Chloride intracellular channel protein (CLIC1), Macaca mulatta

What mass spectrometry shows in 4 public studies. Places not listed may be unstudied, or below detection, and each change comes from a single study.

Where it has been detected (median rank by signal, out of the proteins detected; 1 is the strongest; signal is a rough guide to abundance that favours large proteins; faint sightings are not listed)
spleen  no. 190 of 6400 (1 study)
stomach  no. 240 of 6600 (1 study)
thymus  no. 240 of 6800 (1 study)
ileocecum  no. 280 of 5300 (1 study)
fallopian tube  no. 360 of 6400 (1 study)
pituitary gland  no. 390 of 7200 (1 study)
kidney  no. 370 of 5900 (1 study)
femoral vein  no. 280 of 3300 (1 study)
lung  no. 390 of 6200 (1 study)
thyroid gland  no. 380 of 5000 (1 study)
skin of back  no. 400 of 5300 (1 study)
aortic arch  no. 400 of 4800 (1 study)
adrenal gland  no. 520 of 7100 (1 study)
carotid artery  no. 410 of 4500 (1 study)
duodenum  no. 490 of 5900 (1 study)
femoral artery  no. 380 of 3500 (1 study)
uterus  no. 460 of 4800 (1 study)
facial skin  no. 510 of 3400 (1 study)
ovary  no. 710 of 4400 (1 study)
liver  no. 880 of 4900 (1 study)
seminal plasma  no. 520 of 1600 (1 study)
pancreas  no. 940 of 5300 (1 study)
heart  no. 1100 of 3300 (1 study)
cerebrospinal fluid  no. 510 of 750 (1 study)
hypothalamus  no. 2100 of 6100 (1 study)
hippocampus  no. 2100 of 5800 (1 study)
supramarginal gyrus  no. 3400 of 6200 (1 study)
frontal pole  no. 3400 of 6000 (1 study)
superior temporal gyrus  no. 3500 of 6000 (1 study)

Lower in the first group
gestation day 135 vs day 110 [albumin-depleted amniotic fluid from pregnant rhesus macaques]: 1.5x (n=7)